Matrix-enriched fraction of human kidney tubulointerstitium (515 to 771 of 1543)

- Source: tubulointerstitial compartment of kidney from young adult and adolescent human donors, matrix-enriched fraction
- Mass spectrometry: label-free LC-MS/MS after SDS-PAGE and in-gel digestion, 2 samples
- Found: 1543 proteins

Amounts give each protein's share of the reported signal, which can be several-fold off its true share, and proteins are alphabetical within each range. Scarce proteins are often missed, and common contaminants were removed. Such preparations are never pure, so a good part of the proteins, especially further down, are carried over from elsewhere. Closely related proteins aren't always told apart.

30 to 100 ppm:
Gene	Description	Usual location
A0A087WUT0	Myelin expression factor 2	
A0A087X0K0	Collagen alpha-1(XV) chain	
A0A0A0MTS2	glucose-6-phosphate isomerase	
A8K9U0	cDNA FLJ78260, highly similar to Homo sapiens RNA binding motif protein 4, mRNA	
ACAD8	Isobutyryl-CoA dehydrogenase, mitochondrial	mitochondrion
ACAD9	Complex I assembly factor ACAD9, mitochondrial	mitochondrion
ACADS	Short-chain specific acyl-CoA dehydrogenase, mitochondrial	mitochondrion
ACO1	Cytoplasmic aconitate hydratase	cytoplasm and cytosol
ACOT7	Cytosolic acyl coenzyme A thioester hydrolase	cytoplasm and cytosol
ACSF3	Malonate--CoA ligase ACSF3, mitochondrial	mitochondrion
ACSL4	Acyl-CoA synthetase 4	
ACTR2	Actin-related protein 2	cytoplasm and cytoskeleton
AFG3L2	Mitochondrial inner membrane m-AAA protease component AFG3L2	mitochondrion
AGMAT	Guanidino acid hydrolase, mitochondrial	mitochondrion
AHSG	Alpha-2-HS-glycoprotein	
AK1	Adenylate kinase isoenzyme 1	cytoplasm
AK2	Adenylate kinase 2, mitochondrial	mitochondrion
AK3	GTP:AMP phosphotransferase AK3, mitochondrial	mitochondrion
ALDH9A1	cDNA FLJ55534, highly similar to 4-trimethylaminobutyraldehyde dehydrogenase	
AOC1	Diamine oxidase [copper-containing]	secreted and extracellular space
AP1G1	cDNA FLJ46199 fis, clone TESTI4007965, highly similar to AP-1 complex subunit gamma-1	
AP1M1	cDNA FLJ14622 fis, clone NT2RP2000147, highly similar to Adaptor-related protein complex 1 mu-1 subunit	
APOC3	Apolipoprotein C-III	secreted
APRT	Adenine phosphoribosyltransferase	cytoplasm
AQP1	cDNA FLJ51915, highly similar to Aquaporin-1	
ARHGAP1	cDNA FLJ60782, highly similar to Rho-GTPase-activating protein 1	
ARHGDIA	Rho GDP-dissociation inhibitor 1	cytoplasm
ARL1	ADP-ribosylation factor-like protein 1	
ARL8B	cDNA FLJ56285, highly similar to ADP-ribosylation factor-like protein 8B	
ARPC3	Actin-related protein 2/3 complex subunit 3	
ARPC4	Actin-related protein 2/3 complex subunit 4	cytoplasm and cytoskeleton
ASAH1	N-acylsphingosine amidohydrolase (acid ceramidase) 1, isoform CRA_c	
ATAD3A	ATPase family AAA domain-containing protein 3A	
ATP5MG	ATP synthase F(0) complex subunit g, mitochondrial	mitochondrion
ATP5MK	ATP synthase F(0) complex subunit k, mitochondrial	mitochondrion
ATP5PD	ATP synthase peripheral stalk subunit d, mitochondrial	mitochondrion
ATP6V0A1	V-type proton ATPase subunit A	
ATP6V1E1	V-type proton ATPase subunit E 1	apical cell membrane and cytoplasmic vesicle
BCAM	Basal cell adhesion molecule	
BCKDK	Branched-chain alpha-ketoacid dehydrogenase kinase	mitochondrion
BPHL	Serine hydrolase BPHL	mitochondrion
C11orf54	Ester hydrolase C11orf54	nucleus and cytoplasm
C21orf33	Uncharacterized protein	
C4B	Complement C4-B	
C8A	Complement component C8 alpha chain	secreted and target cell membrane
CAMK2D	cDNA FLJ53470, highly similar to Calcium/calmodulin-dependent protein kinase type II delta chain	
CAPG	Macrophage-capping protein	nucleus and cytoplasm
CBX3	Chromobox protein homolog 3	nucleus
CCT2	T-complex protein 1 subunit beta	cytoplasm
CCT7	T-complex protein 1 subunit eta	cytoplasm
CCT8	T-complex protein 1 subunit theta	cytoplasm and cytoskeleton
CD81	tetraspanin	
CFD	DF protein	
CGNL1	Cingulin-like protein 1	cell junction and tight junction
CHMP2A	Charged multivesicular body protein 2a	late endosome membrane and nucleus
CHMP5	Charged multivesicular body protein 5	cytoplasm and cytosol
CLEC18B	C-type lectin domain family 18 member B	secreted and endoplasmic reticulum
CLIC1	chloride intracellular channel protein	
CLPX	ATP-dependent clpX-like chaperone, mitochondrial	mitochondrion
CMA1	Chymase	secreted and cytoplasmic granule
COL12A1	Collagen alpha-1(XII) chain	secreted and extracellular space
COL16A1	Collagen alpha-1(XVI) chain	secreted and extracellular space
COL8A1	Cell proliferation-inducing protein 41	
COPB1	Coatomer subunit beta	cytoplasm and Golgi
COQ8A	Atypical kinase COQ8A, mitochondrial	mitochondrion
COX4I1	Cytochrome c oxidase subunit 4 isoform 1, mitochondrial	mitochondrion
COX5A	Cytochrome c oxidase subunit 5A, mitochondrial	
COX6C	Cytochrome c oxidase subunit 6C	mitochondrion
CPA3	cDNA, FLJ94198, highly similar to Homo sapiens carboxypeptidase A3 (mast cell) (CPA3), mRNA	
CRYZ	Quinone oxidoreductase	cytoplasm
CSNK2A1	Casein kinase II subunit alpha	
CTSD	Cathepsin D	
CYB5A	Cytochrome b5	endoplasmic reticulum and microsome membrane
CYB5R3	NADH-cytochrome b5 reductase	
DHX15	cDNA FLJ55635, highly similar to pre-mRNA-splicing factorATP-dependent RNA helicase DHX15	
DNAJA3	DnaJ homolog subfamily A member 3, mitochondrial	mitochondrion and cytoplasm
DPM1	Dolichol-phosphate mannosyltransferase subunit 1	
E7EVL8	Cytochrome P450 4A11	
ECH1	Delta(3,5)-Delta(2,4)-dienoyl-CoA isomerase, mitochondrial	mitochondrion and peroxisome
EEF1G	Elongation factor 1-gamma	
EFTUD2	cDNA FLJ44500 fis, clone UTERU3000828, highly similar to 116 kDa U5 small nuclear ribonucleoprotein component	
EHD2	cDNA FLJ53453, highly similar to EH-domain-containing protein 2	
ELN	Elastin	secreted and extracellular space
EMD	Emerin	nucleus
EPB41L1	Band 4.1-like protein 1	
ERLIN2	Erlin-2	endoplasmic reticulum
ERMP1	Endoplasmic reticulum metallopeptidase 1	endoplasmic reticulum
F9	Coagulation factor IX	secreted
FABP1	Fabp1 protein	
FARP1	FERM, ARHGEF and pleckstrin domain-containing protein 1	cell membrane and synapse
FERMT2	Fermitin family homolog 2	
FMO1	Flavin-containing monooxygenase	
FN3K	cDNA FLJ30276 fis, clone BRACE2002736, highly similar to Fructosamine-3-kinase	
GALE	UDP-glucose 4-epimerase	
GDI2	Rab GDP dissociation inhibitor	
GFM1	Elongation factor G, mitochondrial	
GGT2P	Inactive glutathione hydrolase 2	cytoplasm and perinuclear region
GIPC2	PDZ domain-containing protein GIPC2	cytoplasm
GK3P	glycerol kinase	
GLYCTK	Glycerate kinase	cytoplasm and mitochondrion
GNAI2	Guanine nucleotide-binding protein G(i) subunit alpha-2	cytoplasm and cytoskeleton
GNB1	cDNA, FLJ92996, highly similar to Homo sapiens guanine nucleotide binding protein (G protein), beta polypeptide 1 (GNB1), mRNA	
HADH	Hydroxyacyl-coenzyme A dehydrogenase, mitochondrial	mitochondrion
HARS2	cDNA, FLJ93437, highly similar to Homo sapiens histidyl-tRNA synthetase-like (HARSL), mRNA	
HDHD3	haloacid dehalogenase-like hydrolase domain containing 3, isoform CRA_a	
HDHD5	Haloacid dehalogenase-like hydrolase domain-containing 5	
HINT2	protein kinase C inhibitor-2	
HLA-C	HLA class I histocompatibility antigen, C alpha chain	cell membrane and endoplasmic reticulum
HMGCL	Hydroxymethylglutaryl-CoA lyase, mitochondrial	mitochondrion and peroxisome
HMGCS2	Hydroxymethylglutaryl-CoA synthase, mitochondrial	mitochondrion
HNRNPR	Uncharacterized protein DKFZp686A13234	
HOGA1	4-hydroxy-2-oxoglutarate aldolase, mitochondrial	mitochondrion
HRG	cDNA, FLJ93914, highly similar to Homo sapiens histidine-rich glycoprotein (HRG), mRNA	
HSD17B12	cDNA FLJ61181, highly similar to Homo sapiens hydroxysteroid (17-beta) dehydrogenase 12 (HSD17B12), mRNA	
HSPA12A	Heat shock 70 kDa protein 12A	cytoplasm and nucleus
HSPA2	Heat shock-related 70 kDa protein 2	cytoplasm and cytoskeleton
HSPE1	heat shock 10kDa protein 1 (chaperonin 10), isoform CRA_d	
IGFBP7	Insulin-like growth factor-binding protein 7	secreted
ILK	Integrin-linked protein kinase	
ILVBL	2-hydroxyacyl-CoA lyase 2	endoplasmic reticulum
IQGAP1	IQ motif containing GTPase activating protein 1	
IVD	Isovaleryl-CoA dehydrogenase, mitochondrial	mitochondrion
KNG1	Kininogen 1, isoform CRA_a	
L2HGDH	L-2-hydroxyglutarate dehydrogenase, mitochondrial	mitochondrion
LAP3	Cytosol aminopeptidase	cytoplasm
LGALS2	Galectin	
LGALS3	Galectin	
LUC7L2	Putative RNA-binding protein Luc7-like 2	nucleus and nucleoplasm
LUM	Lumican	secreted and extracellular space
LYPLAL1	Lysophospholipase-like protein 1	cytoplasm and cytosol
MAIP1	m-AAA protease-interacting protein 1, mitochondrial	mitochondrion
MIOX	Inositol oxygenase	
MMAA	Methylmalonic aciduria type A protein, mitochondrial	mitochondrion and cytoplasm
MMUT	Methylmalonyl-CoA mutase, mitochondrial	mitochondrion and cytoplasm
MPC2	Mitochondrial pyruvate carrier	
MPO	Myeloperoxidase	lysosome
MTIF2	Translation initiation factor IF-2, mitochondrial	mitochondrion
MVP	Major vault protein	cytoplasm and nucleus
MYBBP1A	Myb-binding protein 1A	
MYO18A	Unconventional myosin-XVIIIa	Golgi and cytoplasm
NAPSA	Napsin-A	secreted
NARS	cDNA FLJ52703, highly similar to Asparaginyl-tRNA synthetase, cytoplasmic	
NDUFA5	NADH dehydrogenase [ubiquinone] 1 alpha subcomplex subunit 5	mitochondrion
NDUFB10	NADH dehydrogenase [ubiquinone] 1 beta subcomplex subunit 10	
NDUFS5	NADH dehydrogenase [ubiquinone] iron-sulfur protein 5	mitochondrion
NOC2L	cDNA FLJ14222 fis, clone NT2RP3003992, highly similar to Nucleolar complex protein 2 homolog	
NUDT16L1	Tudor-interacting repair regulator protein	
NUP155	Nuclear pore complex protein Nup155	nucleus and nuclear pore complex
NUP160	Nuclear pore complex protein Nup160	nucleus and nuclear pore complex
NUP205	Nuclear pore complex protein Nup205	nucleus and nuclear pore complex
NUP93	Nuclear pore complex protein Nup93	
OAT	Ornithine aminotransferase, mitochondrial	mitochondrion
OCIAD2	OCIA domain-containing protein 2	endosome and mitochondrion
OGDHL	2-oxoglutarate dehydrogenase-like, mitochondrial	mitochondrion
P4HB	Protein disulfide-isomerase	
PARP1	poly	
PDCD11	Protein RRP5 homolog	nucleus and nucleolus
PDCD6IP	Dopamine receptor interacting protein 4	
PDIA3	Protein disulfide-isomerase	
PDK2	[Pyruvate dehydrogenase (acetyl-transferring)] kinase isozyme 2, mitochondrial	mitochondrion
PDZK1	Na(+)/H(+) exchange regulatory cofactor NHE-RF3	membrane and cell membrane
PHPT1	14 kDa phosphohistidine phosphatase	cytoplasm
PICALM	cDNA FLJ75056, highly similar to Homo sapiens phosphatidylinositol binding clathrin assembly protein (PICALM), mRNA	
PNN	cDNA FLJ75071, highly similar to Homo sapiens pinin, desmosome associated protein (PNN), mRNA	
PNP	purine nucleoside phosphorylase	
POSTN	Periostin	Golgi and secreted
PPIB	peptidyl-prolyl cis-trans isomerase	
PPP1CB	Serine/threonine-protein phosphatase PP1-beta catalytic subunit	cytoplasm and nucleus
PRDX2	cDNA FLJ60461, highly similar to Peroxiredoxin-2	
PRDX5	Peroxiredoxin-5, mitochondrial	mitochondrion and cytoplasm
PRKAG1	5'-AMP-activated protein kinase subunit gamma-1	
PRODH	Proline dehydrogenase 1, mitochondrial	mitochondrion
PRSS23	cDNA PSEC0048 fis, clone NT2RP2000028, highly similar to Serine protease 23	
PTRF	cDNA FLJ53495, highly similar to Polymerase I and transcript release factor	
PURA	Transcriptional activator protein Pur-alpha	nucleus
Q7Z4W8	Heparin-binding protein HBp15	
RAB10	Ras-related protein Rab-10	cytoplasmic vesicle membrane and Golgi
RAB11B	Ras-related protein Rab-11B	recycling endosome membrane and cytoplasmic vesicle
RAB14	Ras-related protein Rab-14	
RAB18	Ras-related protein Rab-18	endoplasmic reticulum and Golgi
RAB2A	H.sapiens ras-related Hrab2 protein	
RAB7A	Ras-related protein Rab-7a	cytoplasmic vesicle and phagosome membrane
RAB7L1	cDNA, FLJ93464, highly similar to Homo sapiens RAB7, member RAS oncogene family-like 1 (RAB7L1), mRNA	
RACK1	Small ribosomal subunit protein RACK1	cell membrane and cytoplasm
RALY	cDNA FLJ77421, highly similar to Homo sapiens autoantigen p542 mRNA	
RBM47	RNA-binding protein 47	nucleus and cytoplasm
RDH11	Retinol dehydrogenase 11	endoplasmic reticulum
RNH1	Ribonuclease inhibitor	cytoplasm and nucleus
RPL10	Large ribosomal subunit protein uL16	cytoplasm
RPL11	Large ribosomal subunit protein uL5	nucleus and nucleolus
RPL12	Large ribosomal subunit protein uL11	cytoplasm
RPL13	Large ribosomal subunit protein eL13	cytoplasm
RPL23	Large ribosomal subunit protein uL14	cytoplasm
RPL27	RPL27/NME2 fusion protein	
RPL3	Large ribosomal subunit protein uL3	nucleus and nucleolus
RPL30	60S ribosomal protein L30	
RPL31	60S ribosomal protein L31	
RPL5	Large ribosomal subunit protein uL18	cytoplasm and nucleus
RPL8	60S ribosomal protein L8	
RPL9	Large ribosomal subunit protein uL6	cytoplasm
RPN1	Dolichyl-diphosphooligosaccharide--protein glycosyltransferase subunit 1	
RPS11	Small ribosomal subunit protein uS17	cytoplasm and nucleus
RPS16	40S ribosomal protein S16	
RPS18	Small ribosomal subunit protein uS13	cytoplasm
RPS24	40S ribosomal protein S24	
RPS3	Small ribosomal subunit protein uS3	cytoplasm and nucleus
RPS5	40S ribosomal protein S5	
RPS7	Small ribosomal subunit protein eS7	cytoplasm and cytoskeleton
RRP12	RRP12-like protein	nucleus and nucleolus
RSL1D1	Ribosomal L1 domain-containing protein 1	nucleus and nucleolus
RTCA	cDNA FLJ76936, highly similar to Homo sapiens RNA terminal phosphate cyclase domain 1 (RTCD1), mRNA	
RTN4	Reticulon	
RUVBL1	RuvB-like helicase	
S100A8	Protein S100-A8	secreted and cytoplasm
SAFB2	Scaffold attachment factor B2	cytoplasm and nucleus
SAMM50	Sorting and assembly machinery component 50 homolog	mitochondrion and cytoplasm
SCIN	Scinderin	cytoplasm and cytoskeleton
SDR39U1	Epimerase family protein SDR39U1	
SEC23B	Protein transport protein Sec23B	cytoplasmic vesicle and copii-coated vesicle membrane
SFXN2	Sideroflexin-2	mitochondrion
SIRT3	NAD-dependent protein deacetylase sirtuin-3, mitochondrial	mitochondrion
SLC25A12	cDNA FLJ12766 fis, clone NT2RP2001520, highly similar to Calcium-binding mitochondrial carrier protein Aralar1	
SLC3A2	4F2 cell-surface antigen heavy chain	
SMARCA5	SWI/SNF-related matrix-associated actin-dependent regulator of chromatin subfamily A member 5	nucleus and chromosome
SNRPD3	Small nuclear ribonucleoprotein Sm D3	cytoplasm and cytosol
SOD3	Superoxide dismutase	
SPTBN2	Spectrin beta chain, non-erythrocytic 2	cytoplasm and cytoskeleton
SQOR	Sulfide:quinone oxidoreductase, mitochondrial	mitochondrion
SRP9	Signal recognition particle 9 kDa protein	cytoplasm
SRSF9	Serine/arginine-rich splicing factor 9	nucleus
SULT1C2	Sulfotransferase 1C2	cytoplasm and lysosome
TACO1	Translational activator of cytochrome c oxidase 1	mitochondrion
TAGLN	Transgelin	cytoplasm
TFAM	Mitochondrial transcription factor A	
THNSL1	Threonine synthase-like 1	
TIAL1	Nucleolysin TIAR	nucleus and cytoplasm
TIMM44	Mitochondrial import inner membrane translocase subunit TIM44	mitochondrion
TMEM43	Transmembrane protein 43	endoplasmic reticulum and nucleus
TMT1A	methyltransferase-like protein 7A	
TNPO1	Transportin-1	cytoplasm and nucleus
TRA2A	Transformer-2 protein homolog alpha	nucleus
TRIM28	cDNA, FLJ94025, highly similar to Homo sapiens tripartite motif-containing 28 (TRIM28), mRNA	
TTC38	Uncharacterized protein	
TXNDC17	Thioredoxin domain-containing protein 17	
U2AF1	Splicing factor U2AF 35 kDa subunit	nucleus
UBE2D3	Ubiquitin-conjugating enzyme E2 D3	
UQCR10	Cytochrome b-c1 complex subunit 9	mitochondrion
UQCRFS1	Cytochrome b-c1 complex subunit Rieske, mitochondrial	mitochondrion
VPS35	Vacuolar protein sorting-associated protein 35	cytoplasm and membrane
XYLB	Xylulose kinase	
YARS2	Tyrosine--tRNA ligase, mitochondrial	mitochondrion

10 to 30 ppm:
Gene	Protein name	Usual location
AHCY	Adenosylhomocysteinase	cytoplasm and melanosome
AMACR	cDNA FLJ10050 fis, clone HEMBA1001257, highly similar to Alpha-methylacyl-CoA racemase	
CETN2	Centrin-2	cytoplasm and cytoskeleton
INHBE	Inhibin beta E chain	secreted
SF3B1	Splicing factor 3B subunit 1	nucleus
YWHAZ	14-3-3 protein zeta/delta	cytoplasm and melanosome